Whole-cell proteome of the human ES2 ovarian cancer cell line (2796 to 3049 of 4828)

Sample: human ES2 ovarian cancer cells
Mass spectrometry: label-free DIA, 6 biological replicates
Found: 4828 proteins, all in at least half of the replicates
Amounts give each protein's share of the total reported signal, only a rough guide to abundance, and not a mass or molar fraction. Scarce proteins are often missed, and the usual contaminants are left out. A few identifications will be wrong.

SKIC2 (Superkiller complex protein 2): 38 ppm; GPKOW (G-patch domain and KOW motifs-containing protein): 38 ppm; MAPRE3 (Microtubule-associated protein RP/EB family member 3): 38 ppm; NDUFAB1 (Acyl carrier protein, mitochondrial): 38 ppm; C3 (Complement C3): 38 ppm, seen in 5 of 6; FUT8 (Alpha-(1,6)-fucosyltransferase): 38 ppm; ICAM1 (Intercellular adhesion molecule 1): 38 ppm; ARK2N (Protein ARK2N): 38 ppm, seen in 4 of 6; PLS1 (Plastin-1): 38 ppm; TIMM9 (Mitochondrial import inner membrane translocase subunit Tim9): 38 ppm; CFDP1 (Craniofacial development protein 1): 38 ppm; LARS2 (Leucine--tRNA ligase, mitochondrial): 38 ppm; FANCD2 (Fanconi anemia group D2 protein): 38 ppm.
MRPL2 (Large ribosomal subunit protein uL2m): 38 ppm; USP3 (Ubiquitin carboxyl-terminal hydrolase 3): 38 ppm; MRPL20 (Large ribosomal subunit protein bL20m): 38 ppm; MRPL48 (Large ribosomal subunit protein mL48): 38 ppm; ASMTL (Probable bifunctional dTTP/UTP pyrophosphatase/methyltransferase protein): 38 ppm; SCAMP4 (Secretory carrier-associated membrane protein 4): 38 ppm; GOLGA5 (Golgin subfamily A member 5): 38 ppm, seen in 5 of 6; TTI2 (TELO2-interacting protein 2): 38 ppm; ENY2 (Transcription and mRNA export factor ENY2): 38 ppm; MCCC2 (Methylcrotonoyl-CoA carboxylase beta chain, mitochondrial): 38 ppm; PHLDB2 (Pleckstrin homology-like domain family B member 2): 38 ppm; ERGIC3 (Endoplasmic reticulum-Golgi intermediate compartment protein 3): 37 ppm; RBPJ (Recombining binding protein suppressor of hairless): 37 ppm.
MBD3 (Methyl-CpG-binding domain protein 3): 37 ppm; SHMT1 (Serine hydroxymethyltransferase, cytosolic): 37 ppm; PACS1 (Phosphofurin acidic cluster sorting protein 1): 37 ppm; SENP3 (Sentrin-specific protease 3): 37 ppm; SNX6 (Sorting nexin-6): 37 ppm; LSS (Lanosterol synthase): 37 ppm; RIPK2 (Receptor-interacting serine/threonine-protein kinase 2): 37 ppm; MTOR (Serine/threonine-protein kinase mTOR): 37 ppm; ITGB5 (Integrin beta-5): 37 ppm; DPY19L1 (Protein C-mannosyl-transferase DPY19L1): 37 ppm; PURB (Transcriptional regulator protein Pur-beta): 37 ppm; CKS1B (Cyclin-dependent kinases regulatory subunit 1): 37 ppm; RPF1 (Ribosome production factor 1): 37 ppm.
UBE2R2 (Ubiquitin-conjugating enzyme E2 R2): 37 ppm; ZNF512 (Zinc finger protein 512): 37 ppm; NMRAL1 (NmrA-like family domain-containing protein 1): 37 ppm, seen in 5 of 6; PCID2 (PCI domain-containing protein 2): 37 ppm; SBNO1 (Protein strawberry notch homolog 1): 37 ppm; GAMT (Guanidinoacetate N-methyltransferase): 37 ppm; DDR2 (Discoidin domain-containing receptor 2): 37 ppm; CDKN2AIP (CDKN2A-interacting protein): 37 ppm; ARFGEF1 (Brefeldin A-inhibited guanine nucleotide-exchange protein 1): 37 ppm; HMGA2 (High mobility group protein HMGI-C): 37 ppm; DNAJC11 (DnaJ homolog subfamily C member 11): 37 ppm; MTX1 (Metaxin-1): 37 ppm; MGME1 (Mitochondrial genome maintenance exonuclease 1): 37 ppm.
DDRGK1 (DDRGK domain-containing protein 1): 37 ppm; PTGFRN (Prostaglandin F2 receptor negative regulator): 37 ppm; ASCC2 (Activating signal cointegrator 1 complex subunit 2): 37 ppm; HDHD2 (Haloacid dehalogenase-like hydrolase domain-containing protein 2): 37 ppm; NOL10 (Nucleolar protein 10): 37 ppm; SLC39A10 (Zinc transporter ZIP10): 37 ppm; PDIA5 (Protein disulfide-isomerase A5): 37 ppm; HCCS (Holocytochrome c-type synthase): 37 ppm; ANKFY1 (Rabankyrin-5): 37 ppm; LIG3 (DNA ligase 3): 37 ppm; SIN3A (Paired amphipathic helix protein Sin3a): 36 ppm; UTP25 (U3 small nucleolar RNA-associated protein 25 homolog): 36 ppm; STX4 (Syntaxin-4): 36 ppm, seen in 5 of 6.
SMN1 (Survival motor neuron protein): 36 ppm; LRPAP1 (Alpha-2-macroglobulin receptor-associated protein): 36 ppm; YLPM1 (YLP motif-containing protein 1): 36 ppm; SLC7A5 (Large neutral amino acids transporter small subunit 1): 36 ppm; NRBP1 (Nuclear receptor-binding protein): 36 ppm; ARL5A (ADP-ribosylation factor-like protein 5A): 36 ppm, seen in 4 of 6; UBR5 (E3 ubiquitin-protein ligase UBR5): 36 ppm; POLR3F (DNA-directed RNA polymerase III subunit RPC6): 36 ppm; SKIC8 (Superkiller complex protein 8): 36 ppm; CHP1 (Calcineurin B homologous protein 1): 36 ppm; NUP62 (Nuclear pore glycoprotein p62): 36 ppm; NTMT1 (N-terminal Xaa-Pro-Lys N-methyltransferase 1): 36 ppm; ACSS2 (Acetyl-coenzyme A synthetase, cytoplasmic): 36 ppm.
MOXD1 (DBH-like monooxygenase protein 1): 36 ppm; BCKDHA (2-oxoisovalerate dehydrogenase subunit alpha, mitochondrial): 36 ppm, seen in 4 of 6; PHF23 (PHD finger protein 23): 36 ppm; LAMTOR3 (Ragulator complex protein LAMTOR3): 36 ppm, seen in 5 of 6; PM20D2 (Xaa-Arg dipeptidase): 36 ppm; RRAS2 (Ras-related protein R-Ras2): 36 ppm; ADAM10 (Disintegrin and metalloproteinase domain-containing protein 10): 36 ppm; VKORC1L1 (Vitamin K epoxide reductase complex subunit 1-like protein 1): 36 ppm; SYNPO (Synaptopodin): 36 ppm; GOSR2 (Golgi SNAP receptor complex member 2): 36 ppm, seen in 5 of 6; EMC8 (ER membrane protein complex subunit 8): 36 ppm; SCARB2 (Lysosome membrane protein 2): 36 ppm; ACSL1 (Long-chain-fatty-acid--CoA ligase 1): 36 ppm.
ATP6AP1 (V-type proton ATPase subunit S1): 36 ppm; RPS19BP1 (Active regulator of SIRT1): 36 ppm; APOBEC3B (DNA dC->dU-editing enzyme APOBEC-3B): 36 ppm; MAN1B1 (Endoplasmic reticulum mannosyl-oligosaccharide 1,2-alpha-mannosidase): 36 ppm; NME7 (Nucleoside diphosphate kinase homolog 7): 36 ppm, seen in 5 of 6; CTU2 (Cytoplasmic tRNA 2-thiolation protein 2): 36 ppm; WDR82 (WD repeat-containing protein 82): 36 ppm; ICMT (Protein-S-isoprenylcysteine O-methyltransferase): 36 ppm; G3BP2 (Ras GTPase-activating protein-binding protein 2): 36 ppm; PTRH2 (Peptidyl-tRNA hydrolase 2, mitochondrial): 35 ppm; RANBP9 (Ran-binding protein 9): 35 ppm; TBL2 (Transducin beta-like protein 2): 35 ppm; MIPEP (Mitochondrial intermediate peptidase): 35 ppm.
SMYD3 (Histone-lysine N-methyltransferase SMYD3): 35 ppm; KNOP1 (Lysine-rich nucleolar protein 1): 35 ppm; SELENOF (Selenoprotein F): 35 ppm; SRXN1 (Sulfiredoxin-1): 35 ppm; SMAP1 (Stromal membrane-associated protein 1): 35 ppm; PCYT2 (Ethanolamine-phosphate cytidylyltransferase): 35 ppm; RFC1 (Replication factor C subunit 1): 35 ppm; PRRX2 (Paired mesoderm homeobox protein 2): 35 ppm, seen in 4 of 6; TRMT1 (tRNA (guanine(26)-N(2))-dimethyltransferase): 35 ppm; SRRM1 (Serine/arginine repetitive matrix protein 1): 35 ppm; NOC3L (Nucleolar complex protein 3 homolog): 35 ppm; DHX57 (Putative ATP-dependent RNA helicase DHX57): 35 ppm; COMMD4 (COMM domain-containing protein 4): 35 ppm.
BCAM (Basal cell adhesion molecule): 35 ppm; MIA2 (Melanoma inhibitory activity protein 2): 35 ppm; ARAP1 (Arf-GAP with Rho-GAP domain, ANK repeat and PH domain-containing protein 1): 35 ppm; ATG16L1 (Autophagy-related protein 16-1): 35 ppm; YIF1B (Protein YIF1B): 35 ppm; ARHGAP5 (Rho GTPase-activating protein 5): 35 ppm; DDI2 (Protein DDI1 homolog 2): 35 ppm; CERS2 (Ceramide synthase 2): 35 ppm; PPP1R18 (Phostensin): 35 ppm; FKBP5 (Peptidyl-prolyl cis-trans isomerase FKBP5): 35 ppm; ARRB2 (Beta-arrestin-2): 35 ppm; CHMP7 (Charged multivesicular body protein 7): 35 ppm, seen in 3 of 6; RBM27 (RNA-binding protein 27): 35 ppm.
MCAT (Malonyl-CoA-acyl carrier protein transacylase, mitochondrial): 35 ppm; BAIAP2 (BAR/IMD domain-containing adapter protein 2): 35 ppm; CASP6 (Caspase-6): 35 ppm; NUDT4 (Diphosphoinositol polyphosphate phosphohydrolase 2): 35 ppm; ALDH6A1 (Methylmalonate-semialdehyde/malonate-semialdehyde dehydrogenase [acylating], mitochondrial): 35 ppm; ZDHHC5 (Palmitoyltransferase ZDHHC5): 35 ppm; SMG6 (Telomerase-binding protein EST1A): 35 ppm; CBR3 (Carbonyl reductase [NADPH] 3): 35 ppm; MRPS30 (Large ribosomal subunit protein mL65): 35 ppm; PPIL3 (Peptidyl-prolyl cis-trans isomerase-like 3): 35 ppm; SURF6 (Surfeit locus protein 6): 35 ppm; EPHX1 (Epoxide hydrolase 1): 34 ppm; STK39 (STE20/SPS1-related proline-alanine-rich protein kinase): 34 ppm.
XPO4 (Exportin-4): 34 ppm; PTX3 (Pentraxin-related protein PTX3): 34 ppm; STX10 (Syntaxin-10): 34 ppm; HMGCS1 (Hydroxymethylglutaryl-CoA synthase, cytoplasmic): 34 ppm; LAMTOR5 (Ragulator complex protein LAMTOR5): 34 ppm; B4GALT1 (Beta-1,4-galactosyltransferase 1): 34 ppm; HAX1 (HCLS1-associated protein X-1): 34 ppm; ZPR1 (Zinc finger protein ZPR1): 34 ppm; RAF1 (RAF proto-oncogene serine/threonine-protein kinase): 34 ppm; SLC25A22 (Mitochondrial glutamate carrier 1): 34 ppm; POLE4 (DNA polymerase epsilon subunit 4): 34 ppm; ARHGAP35 (Rho GTPase-activating protein 35): 34 ppm; CPSF4 (Cleavage and polyadenylation specificity factor subunit 4): 34 ppm.
POFUT1 (GDP-fucose protein O-fucosyltransferase 1): 34 ppm; TTI1 (TELO2-interacting protein 1 homolog): 34 ppm; RBFOX2 (RNA binding protein fox-1 homolog 2): 34 ppm; ERC1 (ELKS/Rab6-interacting/CAST family member 1): 34 ppm; ARHGAP12 (Rho GTPase-activating protein 12): 34 ppm; HAGH (Hydroxyacylglutathione hydrolase, mitochondrial): 34 ppm; NOC4L (Nucleolar complex protein 4 homolog): 34 ppm; LTBP4 (Latent-transforming growth factor beta-binding protein 4): 34 ppm; SCAF8 (SR-related and CTD-associated factor 8): 34 ppm; UBE4B (Ubiquitin conjugation factor E4 B): 34 ppm; DCTN5 (Dynactin subunit 5): 34 ppm; SLTM (SAFB-like transcription modulator): 34 ppm; PML (Protein PML): 34 ppm.
NKRF (NF-kappa-B-repressing factor): 34 ppm; ZNF622 (Cytoplasmic 60S subunit biogenesis factor ZNF622): 34 ppm; UHRF1 (E3 ubiquitin-protein ligase UHRF1): 34 ppm; DDX49 (Probable ATP-dependent RNA helicase DDX49): 34 ppm; SHROOM1 (Protein Shroom1): 34 ppm, seen in 5 of 6; CBL (E3 ubiquitin-protein ligase CBL): 34 ppm; CLASP2 (CLIP-associating protein 2): 34 ppm; TSR3 (18S rRNA aminocarboxypropyltransferase): 34 ppm; CTSZ (Cathepsin Z): 34 ppm; SYAP1 (Synapse-associated protein 1): 34 ppm; GLB1 (Beta-galactosidase): 34 ppm; SLFN11 (Schlafen family member 11): 34 ppm; MT-ND5 (NADH-ubiquinone oxidoreductase chain 5): 34 ppm, seen in 5 of 6.
SLC29A1 (Equilibrative nucleoside transporter 1): 34 ppm; HNRNPLL (Heterogeneous nuclear ribonucleoprotein L-like): 34 ppm; SEMA7A (Semaphorin-7A): 34 ppm; PRKRA (Interferon-inducible double-stranded RNA-dependent protein kinase activator A): 34 ppm; ARFIP2 (Arfaptin-2): 34 ppm; GTPBP1 (GTP-binding protein 1): 33 ppm; PUDP (Pseudouridine-5'-phosphatase): 33 ppm; S100A16 (Protein S100-A16): 33 ppm; DHRS4 (Dehydrogenase/reductase SDR family member 4): 33 ppm; KCTD12 (BTB/POZ domain-containing protein KCTD12): 33 ppm; MAP3K4 (Mitogen-activated protein kinase kinase kinase 4): 33 ppm; SCAMP1 (Secretory carrier-associated membrane protein 1): 33 ppm, seen in 5 of 6; MAN2B1 (Lysosomal alpha-mannosidase): 33 ppm.
SMARCA1 (SWI/SNF-related matrix-associated actin-dependent regulator of chromatin subfamily A member 1): 33 ppm; RBM22 (Pre-mRNA-splicing factor RBM22): 33 ppm; CYB5A (Cytochrome b5): 33 ppm; MEA1 (Male-enhanced antigen 1): 33 ppm; L3HYPDH (Trans-3-hydroxy-L-proline dehydratase): 33 ppm; PEX19 (Peroxisomal biogenesis factor 19): 33 ppm; TNFAIP2 (Tumor necrosis factor alpha-induced protein 2): 33 ppm; GSK3A (Glycogen synthase kinase-3 alpha): 33 ppm; NID2 (Nidogen-2): 33 ppm, seen in 4 of 6; POLRMT (DNA-directed RNA polymerase, mitochondrial): 33 ppm; DENND2A (DENN domain-containing protein 2A): 33 ppm; PPOX (Protoporphyrinogen oxidase): 33 ppm; AKAP8L (A-kinase anchor protein 8-like): 33 ppm.
PSMG3 (Proteasome assembly chaperone 3): 33 ppm; EMC7 (Endoplasmic reticulum membrane protein complex subunit 7): 33 ppm; IFT25 (Intraflagellar transport protein 25 homolog): 33 ppm; MORF4L1 (Mortality factor 4-like protein 1): 33 ppm; RPS6KA1 (Ribosomal protein S6 kinase alpha-1): 33 ppm; GNAQ (Guanine nucleotide-binding protein G(q) subunit alpha): 33 ppm; PLA2G4A (Cytosolic phospholipase A2): 33 ppm; BRD4 (Bromodomain-containing protein 4): 33 ppm; OSBPL3 (Oxysterol-binding protein-related protein 3): 33 ppm; ATXN2 (Ataxin-2): 33 ppm; QRICH1 (Transcriptional regulator QRICH1): 33 ppm; TNC (Tenascin): 33 ppm, seen in 4 of 6; CAPZA2 (F-actin-capping protein subunit alpha-2): 33 ppm.
MRPS11 (Small ribosomal subunit protein uS11m): 33 ppm; CHMP4A (Charged multivesicular body protein 4a): 33 ppm; ADO (2-aminoethanethiol dioxygenase): 33 ppm; PAXX (Protein PAXX): 33 ppm; INTS3 (Integrator complex subunit 3): 33 ppm; HIF1AN (Hypoxia-inducible factor 1-alpha inhibitor): 33 ppm; TMED2 (Transmembrane emp24 domain-containing protein 2): 33 ppm; NAPRT (Nicotinate phosphoribosyltransferase): 33 ppm; ANKRD28 (Serine/threonine-protein phosphatase 6 regulatory ankyrin repeat subunit A): 33 ppm; PDLIM5 (PDZ and LIM domain protein 5): 32 ppm; DHX36 (ATP-dependent DNA/RNA helicase DHX36): 32 ppm; LRBA (Lipopolysaccharide-responsive and beige-like anchor protein): 32 ppm; NIT1 (Deaminated glutathione amidase): 32 ppm.
TRAPPC6B (Trafficking protein particle complex subunit 6B): 32 ppm; MTPAP (Poly(A) RNA polymerase, mitochondrial): 32 ppm; ATP6V1H (V-type proton ATPase subunit H): 32 ppm; ABCB10 (ATP-binding cassette sub-family B member 10, mitochondrial): 32 ppm; PARD3 (Partitioning defective 3 homolog): 32 ppm; POP5 (Ribonuclease P/MRP protein subunit POP5): 32 ppm, seen in 5 of 6; SREK1 (Splicing regulatory glutamine/lysine-rich protein 1): 32 ppm; C1GALT1 (Glycoprotein-N-acetylgalactosamine 3-beta-galactosyltransferase 1): 32 ppm; SWAP70 (Switch-associated protein 70): 32 ppm, seen in 5 of 6; XRN1 (5'-3' exoribonuclease 1): 32 ppm; SMURF2 (E3 ubiquitin-protein ligase SMURF2): 32 ppm; PRPSAP2 (Phosphoribosyl pyrophosphate synthase-associated protein 2): 32 ppm; RNMT (mRNA cap guanine-N(7) methyltransferase): 32 ppm.
MOCS2 (Molybdopterin synthase catalytic subunit): 32 ppm; PLAT (Tissue-type plasminogen activator): 32 ppm; TRAPPC8 (Trafficking protein particle complex subunit 8): 32 ppm, seen in 4 of 6; COA6 (Cytochrome c oxidase assembly factor 6 homolog): 32 ppm; AGL (Glycogen debranching enzyme): 32 ppm; GUK1 (Guanylate kinase): 32 ppm; DCUN1D1 (DCN1-like protein 1): 32 ppm.